## CYP2U1 (3-hydroxyacyl-CoA dehydrogenase) in Equus caballus

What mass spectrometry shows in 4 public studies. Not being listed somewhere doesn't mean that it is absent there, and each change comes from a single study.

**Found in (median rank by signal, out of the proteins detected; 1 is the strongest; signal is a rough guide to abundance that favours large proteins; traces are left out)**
* superficial digital flexor tendon | rank 240 of 4600 (1 study)
* common digital extensor tendon | rank 220 of 3800 (1 study)
* deep digital flexor tendon | rank 260 of 3900 (1 study)
* endometrium | rank 220 of 2000 (1 study)
* articular cartilage | rank 700 of 3000 (1 study)
* myofibroblasts | rank 1500 of 3200 (1 study)